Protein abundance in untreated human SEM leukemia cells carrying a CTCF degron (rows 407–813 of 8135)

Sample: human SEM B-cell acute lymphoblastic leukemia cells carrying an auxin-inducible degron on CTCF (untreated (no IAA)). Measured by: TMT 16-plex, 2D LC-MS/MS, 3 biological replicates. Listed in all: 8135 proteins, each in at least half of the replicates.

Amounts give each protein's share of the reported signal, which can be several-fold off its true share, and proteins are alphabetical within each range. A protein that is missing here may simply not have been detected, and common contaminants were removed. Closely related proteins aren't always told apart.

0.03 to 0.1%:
Gene	Protein
A8K9G2	Prohibitin
AARS1	Alanine--tRNA ligase, cytoplasmic
AASDHPPT	L-aminoadipate-semialdehyde dehydrogenase-phosphopantetheinyl transferase
ABCE1	ATP-binding cassette sub-family E member 1
ACADM	Medium-chain specific acyl-CoA dehydrogenase, mitochondrial
ACIN1	Apoptotic chromatin condensation inducer in the nucleus
ACLY	ATP-citrate synthase
ACOT7	Cytosolic acyl coenzyme A thioester hydrolase
ACTR3	Actin-related protein 3
ACTR3B	Actin-related protein 3B
ADK	Adenosine kinase
AIMP1	Aminoacyl tRNA synthase complex-interacting multifunctional protein 1
AKR7A2	Aflatoxin B1 aldehyde reductase member 2
ALDH9A1	4-trimethylaminobutyraldehyde dehydrogenase
ANXA5	Annexin A5
AP1B1	AP-1 complex subunit beta-1
AP2B1	AP-2 complex subunit beta
API5	Apoptosis inhibitor 5
ARPC1A	Actin-related protein 2/3 complex subunit 1A
ARPC1B	Actin-related protein 2/3 complex subunit 1B
ARPC2	Actin-related protein 2/3 complex subunit 2
ARPC3	Actin-related protein 2/3 complex subunit 3
ARPC4	Actin-related protein 2/3 complex subunit 4
ARPC5	Actin-related protein 2/3 complex subunit 5
ATAD2	ATPase family AAA domain-containing protein 2
ATP1A1	Sodium/potassium-transporting ATPase subunit alpha-1
ATP1A3	Sodium/potassium-transporting ATPase subunit alpha-3
ATP1A4	Sodium/potassium-transporting ATPase subunit alpha-4
ATP5F1B	ATP synthase F(1) complex subunit beta, mitochondrial
ATP5IF1	ATPase inhibitor, mitochondrial
B4DF70	cDNA FLJ60461, highly similar to Peroxiredoxin-2
B4DJ63	Serine hydroxymethyltransferase
B4DMH3	Coronin
B4DP54	Tubulin beta chain
B4DQ92	cDNA FLJ59379, highly similar to Hematopoietic lineage cell-specific protein
B4E1U3	cDNA FLJ52216, highly similar to Actin-like protein 3
B7Z6Q6	Kinesin-like protein
BCLAF1	Bcl-2-associated transcription factor 1
BPNT2	Golgi-resident adenosine 3',5'-bisphosphate 3'-phosphatase
BUB1	Mitotic checkpoint serine/threonine-protein kinase BUB1
BZW1	eIF5-mimic protein 2
CAB39	Calcium-binding protein 39
CACYBP	Calcyclin-binding protein
CAPZB	F-actin-capping protein subunit beta
CARHSP1	Calcium-regulated heat-stable protein 1
CASP3	Caspase-3
CBFB	Core-binding factor subunit beta
CBX3	Chromobox protein homolog 3
CBX5	Chromobox protein homolog 5
CCT3	T-complex protein 1 subunit gamma
CCT6B	T-complex protein 1 subunit zeta-2
CDC25A_48229573_72aa	
CELF1	CUGBP Elav-like family member 1
CEP85L	Centrosomal protein of 85 kDa-like
CHCHD3	MICOS complex subunit MIC19
CHMP4B	Charged multivesicular body protein 4b
CIAPIN1	Anamorsin
CKAP5	Cytoskeleton-associated protein 5
CLIC1	Chloride intracellular channel protein 1
CLIC4	Chloride intracellular channel protein 4
CLTC	Clathrin heavy chain 1
CNDP2	Cytosolic non-specific dipeptidase
CNP	2',3'-cyclic-nucleotide 3'-phosphodiesterase
COPA	Coatomer subunit alpha
COPG1	Coatomer subunit gamma-1
CORO1C	Coronin-1C
COTL1	Coactosin-like protein
COX2	Cytochrome c oxidase subunit 2
COX5B	Cytochrome c oxidase subunit 5B, mitochondrial
COX6B1	Cytochrome c oxidase subunit 6B1
COX7C	Cytochrome c oxidase subunit 7C, mitochondrial
CPEB4_173316105_18aa	
CPSF7	Cleavage and polyadenylation specificity factor subunit 7
CS	Citrate synthase, mitochondrial
CTBP1	C-terminal-binding protein 1
CTBP2	C-terminal-binding protein 2
CTPS1	CTP synthase 1
CTPS2	CTP synthase 2
CUL4A	Cullin-4A
CUL4B	Cullin-4B
CYCS	Cytochrome c
CYRIB	CYFIP-related Rac1 interactor B
DARS1	Aspartate--tRNA ligase, cytoplasmic
DBN1	Drebrin
DDX17	Probable ATP-dependent RNA helicase DDX17
DDX3X	ATP-dependent RNA helicase DDX3X
DDX50	ATP-dependent RNA helicase DDX50
DKFZp781L0540	Uncharacterized protein DKFZp781L0540
DLD	Dihydrolipoyl dehydrogenase, mitochondrial
DLST	Dihydrolipoyllysine-residue succinyltransferase component of 2-oxoglutarate dehydrogenase complex, mitochondrial
DNAJA1	DnaJ homolog subfamily A member 1
DNAJB1	DnaJ homolog subfamily B member 1
DPYSL2	Dihydropyrimidinase-related protein 2
DPYSL3	Dihydropyrimidinase-related protein 3
DSC2	Desmocollin-2
DUT	Deoxyuridine 5'-triphosphate nucleotidohydrolase, mitochondrial
ECHS1	Enoyl-CoA hydratase, mitochondrial
EDF1	Endothelial differentiation-related factor 1
EFTUD2	116 kDa U5 small nuclear ribonucleoprotein component
EIF3B	Eukaryotic translation initiation factor 3 subunit B
EIF3C	Eukaryotic translation initiation factor 3 subunit C
EIF3D	Eukaryotic translation initiation factor 3 subunit D
EIF3E	Eukaryotic translation initiation factor 3 subunit E
EIF3J	Eukaryotic translation initiation factor 3 subunit J
EIF4A2	Eukaryotic initiation factor 4A-II
EIF4A3	Eukaryotic initiation factor 4A-III
EIF4B	Eukaryotic translation initiation factor 4B
ELAVL1	ELAV-like protein 1
EPB41	Protein 4.1
EPS8L1_55593515_247aa	
ERH	Enhancer of rudimentary homolog
ERP29	Endoplasmic reticulum resident protein 29
ETFB	Electron transfer flavoprotein subunit beta
EVC2	Limbin
FAM98A	Protein FAM98A
FARSB	Phenylalanine--tRNA ligase beta subunit
FAU	Ubiquitin-like FUBI-ribosomal protein eS30 fusion protein
FBL	rRNA 2'-O-methyltransferase fibrillarin
FEM1A_4791759_16aa	
FEN1	Flap endonuclease 1
FH	Fumarate hydratase, mitochondrial
FKBP3	Peptidyl-prolyl cis-trans isomerase FKBP3
FLT3	Receptor-type tyrosine-protein kinase FLT3
FUS	RNA-binding protein FUS
G3BP1	Ras GTPase-activating protein-binding protein 1
GANAB	Neutral alpha-glucosidase AB
GAR1	H/ACA ribonucleoprotein complex subunit 1
GLG1	Golgi apparatus protein 1
GLO1	Lactoylglutathione lyase
GLUD1	Glutamate dehydrogenase 1, mitochondrial
GMPS	GMP synthase [glutamine-hydrolyzing]
GMPS_155588650_696aa	
GNAI1	Guanine nucleotide-binding protein G(i) subunit alpha-1
GNAI2	Guanine nucleotide-binding protein G(i) subunit alpha-2
GNAI3	Guanine nucleotide-binding protein G(i) subunit alpha-3
GNG5	Guanine nucleotide-binding protein G(I)/G(S)/G(O) subunit gamma-5
GRB2	Growth factor receptor-bound protein 2
GSR	Glutathione reductase, mitochondrial
GSTO1	Glutathione S-transferase omega-1
GTPBP4	GTP-binding protein 4
H0YHG0	DnaJ homolog subfamily C member 14
HADHA	Trifunctional enzyme subunit alpha, mitochondrial
HCLS1	Hematopoietic lineage cell-specific protein
HDGF	Hepatoma-derived growth factor
HMGA1	High mobility group protein HMG-I/HMG-Y
HNRNPH3	Heterogeneous nuclear ribonucleoprotein H3
HNRNPUL1	Heterogeneous nuclear ribonucleoprotein U-like protein 1
HNRNPUL2	Heterogeneous nuclear ribonucleoprotein U-like protein 2
HSD17B12	Very-long-chain 3-oxoacyl-CoA reductase
HSPA4	Heat shock 70 kDa protein 4
HSPB1	Heat shock protein beta-1
HYOU1	Hypoxia up-regulated protein 1
I6TRR8	SND1-BRAF fusion
IARS1	Isoleucine--tRNA ligase, cytoplasmic
IFI16	Gamma-interferon-inducible protein 16
ILF3	Interleukin enhancer-binding factor 3
IMMT	MICOS complex subunit MIC60
IMPDH1	Inosine-5'-monophosphate dehydrogenase 1
IPO5	Importin-5
IRAG2	Inositol 1,4,5-triphosphate receptor associated 2
IRF2BP2	Interferon regulatory factor 2-binding protein 2
IRF3_50168957_44aa_1	
JPT2	Jupiter microtubule associated homolog 2
KARS1	Lysine--tRNA ligase
KIF2C	Kinesin-like protein KIF2C
KPNB1	Importin subunit beta-1
LAP3	Cytosol aminopeptidase
LARS1	Leucine--tRNA ligase, cytoplasmic
LASP1	LIM and SH3 domain protein 1
LGALS1	Galectin-1
LIMD2	LIM domain-containing protein 2
LRMP	Lymphoid-restricted membrane protein
LRPPRC	Leucine-rich PPR motif-containing protein, mitochondrial
LRRFIP1	Leucine-rich repeat flightless-interacting protein 1
LSM4	U6 snRNA-associated Sm-like protein LSm4
M0QYT0	RRM domain-containing protein
MAP4	Microtubule-associated protein
MAPRE1	Microtubule-associated protein RP/EB family member 1
MAPRE2	Microtubule-associated protein RP/EB family member 2
MARCKSL1	MARCKS-related protein
MARS1	Methionine--tRNA ligase, cytoplasmic
MAT2A	S-adenosylmethionine synthase isoform type-2
MATCAP2	Putative tyrosine carboxypeptidase MATCAP2
MBD3	Methyl-CpG-binding domain protein 3
MCM3	DNA replication licensing factor MCM3
MCM4	DNA replication licensing factor MCM4
MCM6	DNA replication licensing factor MCM6
MCM7	DNA replication licensing factor MCM7
MDH1	Malate dehydrogenase, cytoplasmic
MRTO4	mRNA turnover protein 4 homolog
MSH2	DNA mismatch repair protein Msh2
MSH6	DNA mismatch repair protein Msh6
MT-CO2	Cytochrome c oxidase subunit 2
MTDH	Protein LYRIC
MTHFD1	C-1-tetrahydrofolate synthase, cytoplasmic
MTHFD1L	Monofunctional C1-tetrahydrofolate synthase, mitochondrial
MTPN	Myotrophin
MYBBP1A	Myb-binding protein 1A
MYH10	Myosin-10
MYL1	Myosin light chain 1/3, skeletal muscle isoform
NAA15	N-alpha-acetyltransferase 15, NatA auxiliary subunit
NAA16	N-alpha-acetyltransferase 16, NatA auxiliary subunit
NACA	Nascent polypeptide-associated complex subunit alpha, muscle-specific form
NAP1L1	Nucleosome assembly protein 1-like 1
NARS2	Asparaginyl-tRNA synthetase
NASP	Nuclear autoantigenic sperm protein
NCAPG	Condensin complex subunit 3
NCAPH	Condensin complex subunit 2
NDUFB11	NADH dehydrogenase [ubiquinone] 1 beta subcomplex subunit 11, mitochondrial
NFKBIL1	NF-kappa-B inhibitor-like protein 1
NOP2	28S rRNA (cytosine(4447)-C(5))-methyltransferase
NSF	Vesicle-fusing ATPase
NUDC	Nuclear migration protein nudC
NUP153	Nuclear pore complex protein Nup153
OLA1	Obg-like ATPase 1
PA2G4	Proliferation-associated protein 2G4
PAFAH1B1	Platelet-activating factor acetylhydrolase IB subunit beta
PAFAH1B3	Platelet-activating factor acetylhydrolase IB subunit alpha1
PCBP2	Poly(rC)-binding protein 2
PCNP	PEST proteolytic signal-containing nuclear protein
PDAP1	28 kDa heat- and acid-stable phosphoprotein
PDHA1	Pyruvate dehydrogenase E1 component subunit alpha, somatic form, mitochondrial
PDIA4	Protein disulfide-isomerase A4
PDIA6	Protein disulfide-isomerase A6
PFDN1	Prefoldin subunit 1
PFDN2	Prefoldin subunit 2
PFDN6	Prefoldin subunit 6
PFKL	ATP-dependent 6-phosphofructokinase, liver type
PFKM	ATP-dependent 6-phosphofructokinase, muscle type
PFKP	ATP-dependent 6-phosphofructokinase, platelet type
PGAM1	Phosphoglycerate mutase 1
PGAM4	Probable phosphoglycerate mutase 4
PHB1	Prohibitin 1
PHF5A	PHD finger-like domain-containing protein 5A
PNN	Pinin
PPIB	Peptidyl-prolyl cis-trans isomerase B
PPP2CA	Serine/threonine-protein phosphatase 2A catalytic subunit alpha isoform
PPP2CB	Serine/threonine-protein phosphatase 2A catalytic subunit beta isoform
PPP2R1B	Serine/threonine-protein phosphatase 2A 65 kDa regulatory subunit A beta isoform
PPT1	Palmitoyl-protein thioesterase 1
PRDX6	Peroxiredoxin-6
PRPF8	Pre-mRNA-processing-splicing factor 8
PRPS1	Ribose-phosphate pyrophosphokinase 1
PRPS2	Ribose-phosphate pyrophosphokinase 2
PSIP1	PC4 and SFRS1-interacting protein
PSMA1	Proteasome subunit alpha type-1
PSMA3	Proteasome subunit alpha type-3
PSMA4	Proteasome subunit alpha type-4
PSMC5	26S proteasome regulatory subunit 8
PSMD12	26S proteasome non-ATPase regulatory subunit 12
PSMD7	26S proteasome non-ATPase regulatory subunit 7
PSPC1	Paraspeckle component 1
PTGES3	Prostaglandin E synthase 3
PYCARD	Apoptosis-associated speck-like protein containing a CARD
Q86U75	Dihydropyrimidinase-like 2
Q9NXW1	BJ-HCC-24 tumor antigen
RAB10	Ras-related protein Rab-10
RAB11B	Ras-related protein Rab-11B
RAB14	Ras-related protein Rab-14
RAB15	Ras-related protein Rab-15
RAB1A	Ras-related protein Rab-1A
RAB1B	Ras-related protein Rab-1B
RAB2A	Ras-related protein Rab-2A
RAB7A	Ras-related protein Rab-7a
RAB8A	Ras-related protein Rab-8A
RAC1	Ras-related C3 botulinum toxin substrate 1
RAN	GTP-binding nuclear protein Ran
RANBP2	E3 SUMO-protein ligase RanBP2
RAP1B	Ras-related protein Rap-1b
RASSF4	Ras association domain-containing protein 4
RAVER1	Ribonucleoprotein PTB-binding 1
RB1	Retinoblastoma-associated protein
RBM17	Splicing factor 45
RFC4	Replication factor C subunit 4
RHOC	Rho-related GTP-binding protein RhoC
RIMBP3	RIMS-binding protein 3A
RPL10	60S ribosomal protein L10
RPL10A	Large ribosomal subunit protein uL1
RPL18A	Large ribosomal subunit protein eL20
RPL23	Large ribosomal subunit protein uL14
RPL26L1	Ribosomal protein uL24-like
RPL35A	Large ribosomal subunit protein eL33
RPL36A	Large ribosomal subunit protein eL42
RPN2	Dolichyl-diphosphooligosaccharide--protein glycosyltransferase subunit 2
RPS11	Small ribosomal subunit protein uS17
RPS13	Small ribosomal subunit protein uS15
RPS14	Small ribosomal subunit protein uS11
RPS23	Small ribosomal subunit protein uS12
RPS24	Small ribosomal subunit protein eS24
RPS6KA1	Ribosomal protein S6 kinase alpha-1
RPS6KA3	Ribosomal protein S6 kinase alpha-3
RPS8	Small ribosomal subunit protein eS8
RPSA	Small ribosomal subunit protein uS2
RUVBL1	RuvB-like 1
S100A11	Protein S100-A11
SAP18	Histone deacetylase complex subunit SAP18
SAR1A	Small COPII coat GTPase SAR1A
SARNP	SAP domain-containing ribonucleoprotein
SARS1	Serine--tRNA ligase, cytoplasmic
SEC22B	Vesicle-trafficking protein SEC22b
SEPTIN7	Septin-7
SEPTIN9	Septin-9
SF1	Splicing factor 1
SF3A1	Splicing factor 3A subunit 1
SF3B1	Splicing factor 3B subunit 1
SF3B2	Splicing factor 3B subunit 2
SH3BGRL	Adapter SH3BGRL
SHMT2	Serine hydroxymethyltransferase, mitochondrial
SMARCC1	SWI/SNF complex subunit SMARCC1
SMARCD2	SWI/SNF-related matrix-associated actin-dependent regulator of chromatin subfamily D member 2
SMC2	Structural maintenance of chromosomes protein 2
SMC3	Structural maintenance of chromosomes protein 3
SMC4	Structural maintenance of chromosomes protein 4
SND1	Staphylococcal nuclease domain-containing protein 1
SNRNP200	U5 small nuclear ribonucleoprotein 200 kDa helicase
SNRNP70	U1 small nuclear ribonucleoprotein 70 kDa
SNRPA	U1 small nuclear ribonucleoprotein A
SNRPA1	U2 small nuclear ribonucleoprotein A'
SNRPG	Small nuclear ribonucleoprotein G
SOD1	Superoxide dismutase [Cu-Zn]
SPART	Spartin
SPTAN1	Spectrin alpha chain, non-erythrocytic 1
SRP9	Signal recognition particle 9 kDa protein
SRSF1	Serine/arginine-rich splicing factor 1
SRSF10	Serine/arginine-rich splicing factor 10
SRSF3	Serine/arginine-rich splicing factor 3
SRSF4	Serine/arginine-rich splicing factor 4
SRSF6	Serine/arginine-rich splicing factor 6
SRSF8	Serine/arginine-rich splicing factor 8
STK10	Serine/threonine-protein kinase 10
SUB1	Activated RNA polymerase II transcriptional coactivator p15
TARDBP	TAR DNA-binding protein 43
TARS1	Threonine--tRNA ligase 1, cytoplasmic
TBCA	Tubulin-specific chaperone A
TCEA1	Transcription elongation factor A protein 1
TCOF1	Treacle protein
TCP1	T-complex protein 1 subunit alpha
TECR	Very-long-chain enoyl-CoA reductase
THRAP3	Thyroid hormone receptor-associated protein 3
TIMM44	Mitochondrial import inner membrane translocase subunit TIM44
TNNC2	Troponin C, skeletal muscle
TNPO1	Transportin-1
TOMM20	Mitochondrial import receptor subunit TOM20 homolog
TOMM70	Mitochondrial import receptor subunit TOM70
TOP2A	DNA topoisomerase 2-alpha
TPD52	Tumor protein D52
TPR	Nucleoprotein TPR
TRA2B	Transformer-2 protein homolog beta
TRIR	Telomerase RNA component interacting RNase
TXN	Thioredoxin
UBA2	SUMO-activating enzyme subunit 2
UBASH3B	Ubiquitin-associated and SH3 domain-containing protein B
UBE2N	Ubiquitin-conjugating enzyme E2 N
UBR7	Putative E3 ubiquitin-protein ligase UBR7
uc002hyi.3	
uc009whl.3	
UHRF1	E3 ubiquitin-protein ligase UHRF1
UQCRC2	Cytochrome b-c1 complex subunit 2, mitochondrial
UQCRFS1P1	Putative cytochrome b-c1 complex subunit Rieske-like protein 1
USO1	General vesicular transport factor p115
USP14	Ubiquitin carboxyl-terminal hydrolase 14
UTP14A	U3 small nucleolar RNA-associated protein 14 homolog A
VAPA	Vesicle-associated membrane protein-associated protein A
VAT1L	Synaptic vesicle membrane protein VAT-1 homolog-like
VCL	Vinculin
VRK1	Serine/threonine-protein kinase VRK1
ZMYM3_70473104_797aa	

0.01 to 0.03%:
Gene	Protein
ACAA2	3-ketoacyl-CoA thiolase, mitochondrial
ADH5	Alcohol dehydrogenase class-3
ARGLU1	Arginine and glutamate-rich protein 1
ATP12A	Potassium-transporting ATPase alpha chain 2
ATP5PD	ATP synthase peripheral stalk subunit d, mitochondrial
ATXN2L	Ataxin-2-like protein
BSN	Protein bassoon
BUB3	Mitotic checkpoint protein BUB3
CAT	Catalase
COX4I1	Cytochrome c oxidase subunit 4 isoform 1, mitochondrial
CRMP1	Dihydropyrimidinase-related protein 1
DKC1	H/ACA ribonucleoprotein complex subunit DKC1
ETFA	Electron transfer flavoprotein subunit alpha, mitochondrial
GALNT2	Polypeptide N-acetylgalactosaminyltransferase 2
KTN1	Kinectin
LIG1	DNA ligase 1
MAPK1	Mitogen-activated protein kinase 1
MTA2	Metastasis-associated protein MTA2
NUP93	Nuclear pore complex protein Nup93
PPP1CA	Serine/threonine-protein phosphatase PP1-alpha catalytic subunit
PRPF3	U4/U6 small nuclear ribonucleoprotein Prp3
PSMC3	26S proteasome regulatory subunit 6A
PSMD3	26S proteasome non-ATPase regulatory subunit 3
PSMD8	26S proteasome non-ATPase regulatory subunit 8
RBM39	RNA-binding protein 39
RECQL	ATP-dependent DNA helicase Q1
RFC1	Replication factor C subunit 1
RPS28	Small ribosomal subunit protein eS28
RPS6KA2	Ribosomal protein S6 kinase alpha-2
SAR1B	Small COPII coat GTPase SAR1B
SKP1	S-phase kinase-associated protein 1
SPTBN1	Spectrin beta chain, non-erythrocytic 1
STK26	Serine/threonine-protein kinase 26
SUMO2	Small ubiquitin-related modifier 2
TFG	Protein TFG
TMX3	Protein disulfide-isomerase TMX3
TXNRD1	Thioredoxin reductase 1, cytoplasmic
UBXN1	UBX domain-containing protein 1
WDR82	WD repeat-containing protein 82
YY1	Transcriptional repressor protein YY1